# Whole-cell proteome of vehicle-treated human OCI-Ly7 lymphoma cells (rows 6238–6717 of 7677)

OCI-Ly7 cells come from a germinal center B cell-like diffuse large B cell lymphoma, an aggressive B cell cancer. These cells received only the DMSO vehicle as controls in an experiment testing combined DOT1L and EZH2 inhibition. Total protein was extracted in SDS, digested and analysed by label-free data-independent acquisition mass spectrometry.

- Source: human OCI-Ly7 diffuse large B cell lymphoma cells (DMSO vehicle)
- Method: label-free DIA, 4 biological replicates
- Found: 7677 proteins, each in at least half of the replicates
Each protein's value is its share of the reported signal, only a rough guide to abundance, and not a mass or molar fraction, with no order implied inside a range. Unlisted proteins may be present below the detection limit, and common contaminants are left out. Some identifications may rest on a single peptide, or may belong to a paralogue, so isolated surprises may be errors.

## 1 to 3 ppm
ABCC11 [Q96J66]; ABCD4 [O14678]; ABHD3 [Q8WU67]; ABHD6 [Q9BV23]; ABI2 [Q9NYB9]; ACVR1 [Q04771]; ADAM9 [Q13443]; ADAP1 [O75689]; ADAT1 [Q9BUB4].
ADCK5 [Q3MIX3]; AGO1 [Q9UL18]; AHDC1 [Q5TGY3]; AIM2 [O14862]; AKTIP [Q9H8T0]; ALG12 [Q9BV10]; ALG3 [Q92685]; ALG9 [Q9H6U8]; ALKBH8 [Q96BT7].
AMBRA1 [Q9C0C7]; ANGEL2 [Q5VTE6]; ANKRD49 [Q8WVL7]; AP3S2 [P59780]; AP5M1 [Q9H0R1]; ARFRP1 [Q13795]; ARHGAP18 [Q8N392]; ARHGEF12 [Q9NZN5]; ARNT [P27540].
ARV1 [Q9H2C2]; ASAP1 [Q9ULH1]; ASL [P04424]; ASXL1 [Q8IXJ9]; ASXL2 [Q76L83]; ATAT1 [Q5SQI0]; ATE1 [O95260]; ATF2 [P15336]; ATG4A [Q8WYN0].
ATP11C [Q8NB49]; ATP13A3 [Q9H7F0]; ATP2B2 [Q01814]; AUTS2 [Q8WXX7]; AZGP1 [P25311]; B3GALT6 [Q96L58]; B4GALT7 [Q9UBV7]; BCAR1 [P56945]; BCL9L [Q86UU0].
BIN2 [Q9UBW5]; BLOC1S1 [P78537]; BLTP3B [A0JNW5]; BNIP2/ATCAY [Q12982]; BNIP3L [O60238]; BORCS7 [Q96B45]; C1orf50 [Q9BV19]; C2orf69 [Q8N8R5]; C4BPA [P04003].
C5orf24 [Q7Z6I8]; C5orf34 [Q96MH7]; C9orf72 [Q96LT7]; CABLES1 [Q8TDN4]; CADPS [Q9ULU8]; CAMKK2 [Q96RR4]; CAMSAP2 [Q08AD1]; CCDC186 [Q7Z3E2]; CCDC77 [Q9BR77].
CCNY [Q8ND76]; CCR10 [P46092]; CD55 [P08174]; CDKN2AIPNL [Q96HQ2]; CDPF1 [Q6NVV7]; CENPN [Q96H22]; CENPW [Q5EE01]; CEP192 [Q8TEP8]; CFAP410 [O43822].
CHD1 [O14646]; CHML [P26374]; CINP [Q9BW66]; CLMN [Q96JQ2]; CMC4 [P56277]; CMTR2 [Q8IYT2]; CNNM4 [Q6P4Q7]; CNOT6 [Q9ULM6]; CNTROB [Q8N137].
COBLL1 [Q53SF7]; COX19 [Q49B96]; CPD [O75976]; CRYBB1 [P53674]; CSGALNACT2 [Q8N6G5]; CYBB [P04839]; CYREN [Q9BWK5]; DDHD1 [Q8NEL9]; DDX11L8 [A8MPP1].
DGKE [P52429]; DGKH [Q86XP1]; DHRS11 [Q6UWP2]; DHRSX [Q8N5I4]; DNAJB5 [O75953]; DNAJC6 [O75061]; DNLZ [Q5SXM8]; DNMT3B [Q9UBC3]; DOCK6 [Q96HP0].
DOCK7 [Q96N67]; DOLPP1 [Q86YN1]; DOP1B [Q9Y3R5]; DOT1L [Q8TEK3]; DPCD [Q9BVM2]; DPY19L3 [Q6ZPD9]; DSP [P15924]; DSTYK [Q6XUX3]; DTD2 [Q96FN9].
DTWD1 [Q8N5C7]; DUSP28 [Q4G0W2]; DYNC2I2 [Q96EX3]; E2F4 [Q16254]; EDEM1 [Q92611]; EHBP1 [Q8NDI1]; EIF5A2 [Q9GZV4]; ELOVL5 [Q9NYP7]; ENDOG [Q14249].
EPN2 [O95208]; ERCC5 [P28715]; ERCC8 [Q13216]; ERF [P50548]; EXD2 [Q9NVH0]; F13A1 [P00488]; FAM177A1 [Q8N128]; FAM193B [Q96PV7]; FAM3A [P98173].
FAM78A [Q5JUQ0]; FARS2 [O95363]; FBH1 [Q8NFZ0]; FBXO42 [Q6P3S6]; FCHSD1 [Q86WN1]; FCRL5 [Q96RD9]; FERRY3 [Q9NQ89]; FIG4 [Q92562]; FITM2 [Q8N6M3].
FIZ1 [Q96SL8]; FMNL2/FMNL3 [Q96PY5]; FNIP1 [Q8TF40]; G6PC3 [Q9BUM1]; GABPB2 [Q8TAK5]; GALNS [P34059]; GASK1B [Q6UWH4]; GDAP2 [Q9NXN4]; GID4 [Q8IVV7].
GIGYF1 [O75420]; GLCE [O94923]; GLRX2 [Q9NS18]; GLT8D1 [Q68CQ7]; GNA11 [P29992]; GOLGA1 [Q92805]; GORASP1 [Q9BQQ3]; GPAM [Q9HCL2]; GPANK1 [O95872].
GPBP1L1 [Q9HC44]; GPT2 [Q8TD30]; GRAMD4 [Q6IC98]; H2BC15 [Q99877]; HCFC2 [Q9Y5Z7]; HECA [Q9UBI9]; HELQ [Q8TDG4]; HEMK2 [Q9Y5N5]; HERPUD2 [Q9BSE4].
HEXIM2 [Q96MH2]; HMBOX1 [Q6NT76]; HMGXB4 [Q9UGU5]; HOXC4 [P09017]; HPS3 [Q969F9]; HROB [Q8N3J3]; HSPA2 [P54652]; HSPBAP1 [Q96EW2]; IBTK [Q9P2D0].
ICE2 [Q659A1]; IFRD1 [O00458]; IFT122 [Q9HBG6]; IL1RAP [Q9NPH3]; IMPA2 [O14732]; ING3 [Q9NXR8]; INIP [Q9NRY2]; IP6K1 [Q92551]; ITFG2 [Q969R8].
ITGA3 [P26006]; ITGB1BP1 [O14713]; ITPRID2 [P28290]; IVNS1ABP [Q9Y6Y0]; JARID2 [Q92833]; JMJD4 [Q9H9V9]; JMY [Q8N9B5]; KATNAL1 [Q9BW62]; KBTBD11 [O94819].
KCNA3/KCNA2/KCNA1 [P22001]; KCNQ5 [Q9NR82]; KCTD15 [Q96SI1]; KDELR1/KDELR2 [P24390]; KDM4C [Q9H3R0]; KDM6A [O15550]; KDM8 [Q8N371]; KHNYN [O15037]; KIF13B [Q9NQT8].
KIF16B [Q96L93]; KIF21B [O75037]; KLHDC2 [Q9Y2U9]; KLHDC3 [Q9BQ90]; KLHL36 [Q8N4N3]; KLHL9/KLHL13 [Q9P2J3]; KMT5A [Q9NQR1]; KRT7 [P08729]; L3MBTL3 [Q96JM7].
LARP1B [Q659C4]; LATS1 [O95835]; LAX1 [Q8IWV1]; LIMK2 [P53671]; LMO4 [P61968]; LRIF1 [Q5T3J3]; LUZP1 [Q86V48]; LYZ [P61626]; LZTR1 [Q8N653].
MAP3K3/MAP3K2 [Q99759]; MAPK12 [P53778]; MARCHF6 [O60337]; MBLAC1 [A4D2B0]; MCM8 [Q9UJA3]; MCM9 [Q9NXL9]; METTL21A [Q8WXB1]; MFNG [O00587]; MFSD12 [Q6NUT3].
MFSD3 [Q96ES6]; MGAT4B [Q9UQ53]; MGAT5 [Q09328]; MINDY3 [Q9H8M7]; MINK1 [Q8N4C8]; MLLT10 [P55197]; MON1A [Q86VX9]; MOSPD1 [Q9UJG1]; MPRIP [Q6WCQ1].
MRPS18C [Q9Y3D5]; MSL3 [Q8N5Y2]; MSRB2 [Q9Y3D2]; MTERF1 [Q99551]; MTFR1L [Q9H019]; MTG2 [Q9H4K7]; MVB12A [Q96EY5]; MYC [P01106]; MYO19 [Q96H55].
MYO9A [B2RTY4]; MYORG [Q6NSJ0]; MZT2B/MZT2A [Q6NZ67]; N4BP2 [Q86UW6]; NAA80 [Q93015]; NAB2 [Q15742]; NAGA [P17050]; NAPB [Q9H115]; NCOA2 [Q15596].
NDUFAF5 [Q5TEU4]; NDUFB2 [O95178]; NF1 [P21359]; NHEJ1 [Q9H9Q4]; NKIRAS1 [Q9NYS0]; NMRK1 [Q9NWW6]; NOTCH1 [P46531]; NPRL3 [Q12980]; NRDE2 [Q9H7Z3].
NUDT18 [Q6ZVK8]; NUDT4B/NUDT4 [A0A024RBG1]; NUDT6 [P53370]; NUDT7 [P0C024]; NXN [Q6DKJ4]; OAS3 [Q9Y6K5]; OCC1 [Q8TAD7]; OGFOD3 [Q6PK18]; OVCA2 [Q8WZ82].
OXSM [Q9NWU1]; PAAT [Q9H8K7]; PABIR1 [Q96E09]; PANK3/PANK1 [Q9H999]; PAQR4 [Q8N4S7]; PARD6B [Q9BYG5]; PARS2 [Q7L3T8]; PDK2 [Q15119]; PDZD8 [Q8NEN9].
PGK2 [P07205]; PHC1 [P78364]; PHF20 [Q9BVI0]; PHLPP1 [O60346]; PHYH [O14832]; PI4K2B [Q8TCG2]; PIEZO1 [Q92508]; PIGM [Q9H3S5]; PIGQ [Q9BRB3].
PIK3C2B [O00750]; PIK3R2 [O00459]; PIMREG [Q9BSJ6]; PITPNM1 [O00562]; PKN2 [Q16513]; PLA2G7 [Q13093]; PLAGL2 [Q9UPG8]; PLCB1 [Q9NQ66]; PLCXD1 [Q9NUJ7].
PNPLA4 [P41247]; POC1B [Q8TC44]; POLR3G [O15318]; POLR3H [Q9Y535]; POMK [Q9H5K3]; POP5 [Q969H6]; PPTC7 [Q8NI37]; PRKAR1B [P31321]; PROSER1 [Q86XN7].
PTDSS2 [Q9BVG9]; PTK7 [Q13308]; PTPMT1 [Q8WUK0]; PTPRF [P10586]; PTPRJ [Q12913]; PWWP3A [Q2TAK8]; PXMP4 [Q9Y6I8]; PXN [P49023]; PYROXD1 [Q8WU10].
QSOX1 [O00391]; R3HCC1 [Q9Y3T6]; RAB36 [O95755]; RAB3A [P20336]; RAB3IP [Q96QF0]; RAB6C [Q9H0N0]; RAD51B [O15315]; RAD51C [O43502]; RAD51D [O75771].
RALGAPA1 [Q6GYQ0]; RAP2C [Q9Y3L5]; RBSN [Q9H1K0]; RCHY1 [Q96PM5]; RDH10 [Q8IZV5]; REEP6 [Q96HR9]; REPIN1 [Q9BWE0]; RETREG2 [Q8NC44]; RFX3 [P48380].
RHBDD2 [Q6NTF9]; RIMKLB [Q9ULI2]; RNF168 [Q8IYW5]; RNF187 [Q5TA31]; RNF34 [Q969K3]; RPUSD1 [Q9UJJ7]; RRAS [P10301]; RRN3 [Q9NYV6]; RTTN [Q86VV8].
RUFY3 [Q7L099]; RUNX2 [Q13950]; RWDD2A [Q9UIY3]; RWDD3 [Q9Y3V2]; S1PR2 [O95136]; S1PR4 [O95977]; SAMD9L [Q8IVG5]; SAYSD1 [Q9NPB0]; SCAI [Q8N9R8].
SDCCAG8 [Q86SQ7]; SENP2 [Q9HC62]; SENP5 [Q96HI0]; SESN2 [P58004]; SFT2D3 [Q587I9]; SGK3 [Q96BR1]; SH3PXD2A [Q5TCZ1]; SIDT2 [Q8NBJ9]; SIMC1 [Q8NDZ2].
SKIL [P12757]; SLC25A42 [Q86VD7]; SLC25A44 [Q96H78]; SLC25A46 [Q96AG3]; SLC30A9 [Q6PML9]; SLC35E2B/SLC35E2A [P0CK96]; SLC39A11 [Q8N1S5]; SLC6A6 [P31641]; SLC9A6 [Q92581].
SLCO3A1 [Q9UIG8]; SLF2 [Q8IX21]; SLFN13/SLFN5/SLFN11 [Q68D06]; SLX4IP [Q5VYV7]; SNAP47 [Q5SQN1]; SNAPC2 [Q13487]; SNX16 [P57768]; SORBS2 [O94875]; SP1 [P08047].
SPA17 [Q15506]; SPG11 [Q96JI7]; SPI1 [P17947]; SPNS1 [Q9H2V7]; SPRYD3 [Q8NCJ5]; SREBF1 [P36956]; SRSF8 [Q9BRL6]; ST13P4 [Q8IZP2]; STARD3 [Q14849].
SUPT20H [Q8NEM7]; SUSD6 [Q92537]; TAB2 [Q9NYJ8]; TADA1 [Q96BN2]; TADA2A [O75478]; TAF5L [O75529]; TANK [Q92844]; TAPT1 [Q6NXT6]; TAX1BP3 [O14907].
TBC1D22B [Q9NU19]; TBC1D25 [Q3MII6]; TBCEL [Q5QJ74]; TBCK [Q8TEA7]; TCF12 [Q99081]; TCHP [Q9BT92]; TDG [Q13569]; TEDC1 [Q86SX3]; TENT2 [Q6PIY7].
TESC [Q96BS2]; TEX2 [Q8IWB9]; TFDP2 [Q14188]; TFE3 [P19532]; TGFB1 [P01137]; THBS1 [P07996]; TIMM8A [O60220]; TMCC3 [Q9ULS5]; TMEM131 [Q92545].
TMEM243 [Q9BU79]; TMEM35B [Q8NCS4]; TMEM63A [O94886]; TMEM63B [Q5T3F8]; TMEM65 [Q6PI78]; TMTC3 [Q6ZXV5]; TNFRSF10B [O14763]; TNFRSF21 [O75509]; TNFSF9 [P41273].
TNKS [O95271]; TOP1MT [Q969P6]; TPGS1 [Q6ZTW0]; TPRG1L [Q5T0D9]; TRAF5 [O00463]; TRAPPC10 [P48553]; TRAPPC2/TRAPPC2B [P0DI81]; TRDMT1 [O14717]; TRPC4AP [Q8TEL6].
TRPM4 [Q8TD43]; TTC14 [Q96N46]; TTF1 [Q15361]; TTLL4 [Q14679]; TUG1 [A0A6I8PU40]; TWNK [Q96RR1]; TXNIP [Q9H3M7]; UBAP1 [Q9NZ09]; UBASH3A [P57075].
UBE2J2 [Q8N2K1]; UBL3 [O95164]; UBR3 [Q6ZT12]; UQCC5 [Q8WVI0]; USP25 [Q9UHP3]; USP42 [Q9H9J4]; USP46/USP12 [P62068]; UXS1 [Q8NBZ7]; VAMP3 [Q15836].
VAV2 [P52735]; VAV3 [Q9UKW4]; VGLL4 [Q14135]; WDR20 [Q8TBZ3]; WDR53 [Q7Z5U6]; WDR54 [Q9H977]; WNK2 [Q9Y3S1]; WRAP73 [Q9P2S5]; XPA [P23025].
YAF2 [Q8IY57]; YIPF6 [Q96EC8]; YJU2B [P13994]; ZBTB1 [Q9Y2K1]; ZBTB17 [Q13105]; ZBTB7A [O95365]; ZC4H2 [Q9NQZ6]; ZCCHC7 [Q8N3Z6]; ZFP82 [Q8N141].
ZMYM1 [Q5SVZ6]; ZMYND11 [Q15326]; ZNF100 [Q8IYN0]; ZNF250 [P15622]; ZNF444 [Q8N0Y2]; ZNF507 [Q8TCN5]; ZNF568 [Q3ZCX4]; ZNF668 [Q96K58]; ZNF672 [Q499Z4].
ZNF700/ZNF69 [Q9H0M5]; ZNHIT1 [O43257]; ZYX [Q15942].